# ROCK2 Rho-associated protein kinase 2, Gallus gallus [A0A1D5NWB8]

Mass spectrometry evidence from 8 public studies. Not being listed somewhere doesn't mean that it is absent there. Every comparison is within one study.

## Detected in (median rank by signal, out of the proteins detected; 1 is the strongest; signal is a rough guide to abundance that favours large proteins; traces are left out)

* embryonic fibroblasts; rank 430 of 2300 (1 study)
* midbrain; rank 1700 of 5800 (1 study)
* bursa of Fabricius (Gallus gallus with Reticuloendotheliosis virus); rank 2500 of 5600 (1 study)
* brain; rank 2700 of 6300 (1 study)
* liver; rank 2600 of 5300 (1 study)
* DT40 cells; rank 3100 of 6100 (1 study)
* chondrogenic micromass culture; rank 3000 of 5900 (1 study)

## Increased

* day 15 vs day 1 of chondrogenic culture — chondrogenic micromass cultures from chicken embryonic limb bud chondroprogenitor cells — 3.1x (n=3)
* day 6 vs day 1 of chondrogenic culture — chondrogenic micromass cultures from chicken embryonic limb bud chondroprogenitor cells — 1.9x (n=3)

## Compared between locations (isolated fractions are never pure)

* migrasomes (collagen) vs cell body — Gallus gallus embryo cells — 1.4x higher (n=3)